**Polar metabolites in duodenum of unirradiated, saline-infused mice (positive-mode LC-MS)**

Duodenum was collected from mice that had received intravenous saline as a control for an iron-overload model and were not irradiated. Tissue was extracted in cold methanol, acetonitrile and water and analysed by reversed-phase LC-MS in positive ion mode. This detects amino acids, acylcarnitines, nucleobases and amines.

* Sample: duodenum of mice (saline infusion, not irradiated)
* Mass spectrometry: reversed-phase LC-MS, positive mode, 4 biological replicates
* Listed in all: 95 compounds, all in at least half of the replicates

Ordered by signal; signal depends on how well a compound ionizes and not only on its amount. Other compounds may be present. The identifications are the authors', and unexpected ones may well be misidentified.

* Creatine
* Leucine or Isoleucine
* Choline
* Valine
* Proline
* Phenylalanine
* Alanine
* Methionine
* Carnitine
* Tyrosine
* Glutamic acid
* Nicotinamide
* Tryptophan
* CAR 2:0
* Lysine
* Glutamine
* Threonine
* Hypoxanthine
* Arginine
* Histidine
* Glycine
* Adenosine
* Serine
* Guanidoacetic acid
* Ornithine
* Aspartic acid
* Xanthine
* Citrulline
* Asparagine
* Cysteine
* Acetylcholine
* Guanine
* Dimethylglycine
* 5-Hydroxyisouric acid
* Creatinine
* CAR 3:0
* CAR 4:0;OH
* N-Acetylornithine
* Adenine
* Hypotaurine
* gamma-Glutamylalanine
* Spermidine
* Sphingosine
* CAR 4:0
* Picolinic acid
* 5,6-Dihydrothymine
* Serotonin
* Ectoine
* Indole-3-acetic acid
* CoA 18:2
* 6-Phosphogluconic acid
* 6-Hydroxykynurenic acid
* gamma-Glutamylglutamine
* Indole-3-acetaldehyde
* Cytidine
* Cysteinylglycine
* Phosphoserine
* Cytosine
* CAR 16:0
* CAR 6:0
* CAR 14:0
* CAR 5:0;OH
* Indole
* gamma-Glutamylputrescine
* Allantoic acid
* Argininosuccinic acid
* Methionine sulfoxide
* Cystine
* gamma-Glutamyl-gamma-aminobutyric acid
* CAR 18:1
* CAR 14:1
* 5-Hydroxyindoleacetic acid
* NAD+
* CAR 20:4
* CAR 6:0;DC
* CAR 16:1
* 4-Acetamidobutanoic acid
* S-Adenosylhomocysteine
* CAR 12:0
* gamma-Oxalocrotonic acid
* Carnosine
* Putrescine
* CAR 18:2;OH
* CAR 8:0
* S-Adenosylmethionine
* Dopamine
* CAR 4:0;DC
* CAR 10:1
* Homocysteine
* Indoxyl
* N-Formylkynurenine
* CAR 12:1
* CAR 8:1
* Inositol pentakisphosphate
* dCMP

Creatine, leucine/isoleucine and choline lead the list, followed by other amino acids, as expected for absorptive intestinal tissue that also holds dietary contents. Acylcarnitines span short to long chains, reflecting fatty acid oxidation in the gut wall. Ectoine is a bacterial osmolyte and most likely comes from gut microbes rather than host cells.